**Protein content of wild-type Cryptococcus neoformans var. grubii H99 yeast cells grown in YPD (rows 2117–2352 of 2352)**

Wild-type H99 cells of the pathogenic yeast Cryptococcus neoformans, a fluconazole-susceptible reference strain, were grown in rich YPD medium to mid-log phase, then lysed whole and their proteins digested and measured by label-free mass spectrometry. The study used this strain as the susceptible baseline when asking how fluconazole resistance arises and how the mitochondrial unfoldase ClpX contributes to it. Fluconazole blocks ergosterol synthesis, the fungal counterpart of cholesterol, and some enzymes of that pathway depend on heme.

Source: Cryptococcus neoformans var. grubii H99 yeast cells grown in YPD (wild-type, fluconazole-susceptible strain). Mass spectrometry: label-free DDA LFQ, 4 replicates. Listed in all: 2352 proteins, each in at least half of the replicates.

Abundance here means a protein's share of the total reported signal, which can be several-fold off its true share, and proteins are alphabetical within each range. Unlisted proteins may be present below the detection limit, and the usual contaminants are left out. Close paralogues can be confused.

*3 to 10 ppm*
gene	description
ANXC1	Annexin C1
CLP1	mRNA cleavage and polyadenylation factor CLP1
CNAG_00074	Protein PNS1
CNAG_00077	Solute carrier family 26 (Sodium-independent sulfate anion transporter), member 11
CNAG_00087	CS domain-containing protein
CNAG_00146	5/3-nucleotidase SurE
CNAG_00194	Uncharacterized protein
CNAG_00233	Chaperone protein
CNAG_00294	Splicing factor 45
CNAG_00315	HHE domain-containing protein
CNAG_00424	Choline-phosphate cytidylyltransferase
CNAG_00434	Arginine N-methyltransferase 2
CNAG_00439	Importin N-terminal domain-containing protein
CNAG_00468	AMP-dependent synthetase/ligase domain-containing protein
CNAG_00485	Uncharacterized protein
CNAG_00567	WD40 repeat protein
CNAG_00575	Catalase
CNAG_00654	Sulfiredoxin
CNAG_00671	Cytoplasmic protein
CNAG_00748	Uncharacterized protein
CNAG_00792	ATP-binding cassette transporter
CNAG_00916	Transcription factor
CNAG_00934	Allantoinase
CNAG_00936	Lipid particle protein, variant
CNAG_00996	Dolichyl-phosphate-mannose-protein mannosyltransferase
CNAG_01020	SH3 domain-containing protein
CNAG_01023	Cohesin complex subunit SCC1
CNAG_01039	Superkiller protein 3
CNAG_01049	H/ACA ribonucleoprotein complex subunit 3
CNAG_01094	Pre-mRNA-splicing factor CWC25
CNAG_01123	DRAP deaminase
CNAG_01125	Uncharacterized protein
CNAG_01141	Exosome complex component RRP40
CNAG_01157	Poly(A) RNA polymerase mitochondrial-like central palm domain-containing protein
CNAG_01172	Beta_helix domain-containing protein
CNAG_01265	Charged multivesicular body protein 6
CNAG_01359	DNA-directed RNA polymerase II subunit RPB7
CNAG_01365	Uncharacterized protein
CNAG_01482	Solute carrier family 25 (Mitochondrial phosphate transporter), member 23/24/25/41
CNAG_01507	Protein CGI121
CNAG_01561	WD-repeat protein
CNAG_01687	Atypical/RIO/RIO2 protein kinase
CNAG_01734	Pre-mRNA-splicing factor ATP-dependent RNA helicase DHX16
CNAG_01834	Tudor domain-containing protein
CNAG_01895	COQ9 domain-containing protein
CNAG_01905	Serine/threonine protein kinase
CNAG_01928	Xaa-Pro aminopeptidase
CNAG_01975	Helicase
CNAG_02220	MHYT domain-containing protein
CNAG_02260	Protein FAM50
CNAG_02268	Nuclear membrane protein
CNAG_02366	4-aminobutyrate aminotransferase
CNAG_02395	Ubiquitin carboxyl-terminal hydrolase 9/13
CNAG_02428	GC-rich sequence DNA-binding factor
CNAG_02454	H/ACA ribonucleoprotein complex non-core subunit NAF1
CNAG_02487	Very-long-chain (3R)-3-hydroxyacyl-CoA dehydratase
CNAG_02498	Lgl_C domain-containing protein
CNAG_02536	Transcription initiation factor TFIID subunit 6
CNAG_02563	DNA polymerase
CNAG_02577	Ceramide very long chain fatty acid hydroxylase
CNAG_02695	Actin-related protein 5
CNAG_02773	Exosome complex exonuclease RRP6
CNAG_02829	Protein arginine N-methyltransferase
CNAG_02939	Peroxin-3
CNAG_02992	Actin cross-linking protein
CNAG_03026	N-acetylglucosaminylphosphatidylinositol deacetylase
CNAG_03081	ATP-dependent RNA helicase MRH4, mitochondrial
CNAG_03104	Mog1p/PsbP-like protein
CNAG_03124	Periodic tryptophan protein 2
CNAG_03130	Rho family protein
CNAG_03151	COP9 signalosome complex subunit 4
CNAG_03248	Rho GTPase activator
CNAG_03309	Pre-mRNA-splicing factor CWC21
CNAG_03365	Scamp-domain-containing protein
CNAG_03440	Uncharacterized protein
CNAG_03586	Uncharacterized protein
CNAG_03610	mRNA-capping enzyme subunit alpha
CNAG_03638	Heterokaryon incompatibility protein HET-C
CNAG_03663	L-lactate dehydrogenase
CNAG_03723	Actin-related protein 8
CNAG_03763	IQ domain-containing GTPase activating protein
CNAG_03809	Uncharacterized protein
CNAG_03818	Osomolarity two-component system, response regulator SSK1
CNAG_03945	Uncharacterized protein
CNAG_03964	Zinc knuckle family protein
CNAG_03991	Integral membrane protein
CNAG_04043	GFA domain-containing protein
CNAG_04062	Ribosome biogenesis protein ENP2
CNAG_04104	Mucin-desulfating sulfatase
CNAG_04105	Uncharacterized protein
CNAG_04127	Pre-mRNA-splicing factor CWC24
CNAG_04310	ABC transporter domain-containing protein
CNAG_04406	Autophagy-related protein 27
CNAG_04453	Inositolphosphorylceramide synthase
CNAG_04720	GTPase activating protein
CNAG_04735	Extracellular metalloproteinase
CNAG_04791	Uncharacterized protein
CNAG_04824	Mitotic spindle assembly checkpoint protein MAD1
CNAG_04839	Exosome complex component MTR3, animal type
CNAG_04902	SEL1 protein
CNAG_04905	tRNA (Uracil-5-)-methyltransferase
CNAG_05039	Rab-GAP TBC domain-containing protein
CNAG_05090	Quinone oxidoreductase
CNAG_05098	Ubiquitin-like protein 5
CNAG_05171	CCR4-NOT transcription complex subunit 7/8
CNAG_05254	Solute carrier family 35 (UDP-galactose transporter), member B1
CNAG_05312	Macrofage activating glycoprotein
CNAG_05342	Transmembrane protein
CNAG_05383	AP_endonuc_2 domain-containing protein
CNAG_05385	Conserved oligomeric Golgi complex subunit 6
CNAG_05469	E3 ubiquitin-protein ligase synoviolin
CNAG_05477	Protein disulfide-isomerase
CNAG_05478	Charged multivesicular body protein 2A
CNAG_05513	Septum-promoting GTP-binding protein 1
CNAG_05541	Kinase regulator
CNAG_05611	Cysteine synthase A
CNAG_05645	COP9 signalosome complex subunit 3
CNAG_05665	Magnesium transporter
CNAG_05700	Endoplasmic reticulum protein
CNAG_05716	Yae1_N domain-containing protein
CNAG_05724	Uncharacterized protein
CNAG_05756	Mitochondrial protein
CNAG_05758	Protein transport protein SFT2
CNAG_05846	Ubiquitin-conjugating enzyme E2 O
CNAG_05858	IGR domain-containing protein
CNAG_05863	Monopolin complex subunit Csm1/Pcs1 C-terminal domain-containing protein
CNAG_05937	Uncharacterized protein
CNAG_05970	Non-specific serine/threonine protein kinase
CNAG_06065	Inositol polyphosphate-5-phosphatase F, variant
CNAG_06108	Yos1-like protein
CNAG_06126	Pin2-interacting protein X1
CNAG_06129	Golgi apparatus membrane protein TVP23
CNAG_06215	Uncharacterized protein
CNAG_06324	Zinc finger protein
CNAG_06328	YCII domain-containing protein
CNAG_06342	SUMO activating enzyme
CNAG_06356	Mitochondrial protein
CNAG_06371	Guanine deaminase
CNAG_06473	VHS domain-containing protein
CNAG_06501	1,3-beta-glucanosyltransferase
CNAG_06533	ATP-dependent permease
CNAG_06668	Mitochondrial protein
CNAG_06694	5-hydroxyisourate hydrolase
CNAG_06708	dCMP deaminase
CNAG_06740	Septation protein imp2
CNAG_06759	Dehydrogenase
CNAG_06927	Peptidyl-prolyl isomerase G (Cyclophilin G)
CNAG_06968	Uncharacterized protein
CNAG_07309	Protein DOM34 homolog
CNAG_07317	IPPc domain-containing protein
CNAG_07323	Cactin
CNAG_07416	Exosome complex component RRP41
CNAG_07439	U3 small nucleolar RNA-associated protein 21
CNAG_07535	Small subunit ribosomal protein S16
CNAG_07591	Mitochondrial metalloendopeptidase OMA1
CNAG_07639	Triacylglycerol lipase
CNAG_07686	Topoisomerase 1-associated factor 1
CNAG_07883	Uncharacterized protein

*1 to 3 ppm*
gene	protein
CFD1	Cytosolic Fe-S cluster assembly factor CFD1
CNAG_00188	Endoplasmic reticulum protein
CNAG_00327	DASH complex subunit DAD2
CNAG_00394	Diphthamide biosynthesis protein 3
CNAG_00473	Dolichyl-diphosphooligosaccharide--protein glycosyltransferase subunit OST2
CNAG_00583	Uncharacterized protein
CNAG_00815	MFS transporter, SIT family, siderophore-iron:H symporter
CNAG_00933	2',3'-cyclic-nucleotide 3'-phosphodiesterase
CNAG_01113	Uncharacterized protein
CNAG_01220	Sulfhydryl oxidase
CNAG_01313	Uncharacterized protein
CNAG_01351	HD domain-containing protein
CNAG_01399	Golgi to ER traffic protein 2
CNAG_01436	Serine/threonine-protein phosphatase
CNAG_01502	Major facilitator superfamily transporter
CNAG_01728	SH3 domain-containing protein
CNAG_01791	Ribosome production factor 1
CNAG_02022	DNA-directed RNA polymerase II subunit RPB3
CNAG_02051	Kinesin family member 20/23
CNAG_02101	DUF1764-domain-containing protein
CNAG_02161	Inositol hexakisphosphate and diphosphoinositol-pentakisphosphate kinase
CNAG_02435	White collar 2 protein
CNAG_02569	Tetratricopeptide repeat protein 1
CNAG_02769	Membrane insertase YidC/Oxa/ALB C-terminal domain-containing protein
CNAG_02824	Protein arginine methyltransferase NDUFAF7
CNAG_02851	Threonine aldolase
CNAG_02866	Pantothenate kinase
CNAG_02941	PARP-type domain-containing protein
CNAG_02986	ADP-ribose pyrophosphatase
CNAG_03228	Universal stress protein
CNAG_03391	Sensitive to high expression protein 9, mitochondrial
CNAG_03399	SIT4-associating protein/190
CNAG_03412	Chitinase
CNAG_03445	Uncharacterized protein
CNAG_03557	Transcription initiation factor IIA subunit 2
CNAG_03637	ATP-dependent DNA helicase 2 subunit 2
CNAG_03640	CUE domain-containing protein
CNAG_03976	BZIP domain-containing protein
CNAG_03995	FUN14 family protein
CNAG_04023	Zn(2)-C6 fungal-type domain-containing protein
CNAG_04090	Activating transcription factor
CNAG_04316	NAD kinase
CNAG_04319	Proteasome assembly chaperone 3
CNAG_04369	Uncharacterized protein
CNAG_04405	Cyclin H
CNAG_04502	Peptide hydrolase
CNAG_04670	Nup54 domain-containing protein
CNAG_04763	Dolichyl-phosphate-mannose-protein mannosyltransferase
CNAG_04777	Methyltransferase-like protein
CNAG_05011	Iron donor protein CyaY
CNAG_05038	Uncharacterized protein
CNAG_05243	Xylulokinase
CNAG_05282	Phospholipid-transporting ATPase
CNAG_05499	SHO1 osmosensor
CNAG_05607	Cytoplasmic protein
CNAG_05705	Flavin_Reduct domain-containing protein
CNAG_05829	MIF4G domain-containing protein
CNAG_05843	Translation initiation factor 4E
CNAG_06155	Cog4 domain-containing protein
CNAG_06178	Uncharacterized protein
CNAG_06190	N-acetylglucosamine-6-phosphate deacetylase
CNAG_06228	MIF4G/MA4 domain-containing protein
CNAG_06604	CUE domain-containing protein
CNAG_06763	Serine-tRNA ligase
CNAG_06922	Anon-23da protein
CNAG_06935	Isochorismatase hydrolase
CNAG_07164	Phospholipid scramblase
CNAG_07348	Phosphopantothenoylcysteine decarboxylase
SUS1	Transcription and mRNA export factor SUS1

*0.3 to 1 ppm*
gene	name
CNAG_00021	S-adenosylmethionine decarboxylase proenzyme
CNAG_02522	Solute carrier family 25 (Mitochondrial iron transporter), member 28/37
CNAG_02967	NADH:ubiquinone oxidoreductase intermediate-associated protein 30 domain-containing protein
CNAG_05776	THO complex subunit 7
CNAG_06185	Coiled-coil domain-containing protein 43
CNAG_06191	N-acetyl-D-glucosamine kinase
CNAG_06678	Enzyme activator
CNAG_07978	Uncharacterized protein

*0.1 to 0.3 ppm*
gene_name	protein_name
CNAG_07316	Hydroxyacid-oxoacid transhydrogenase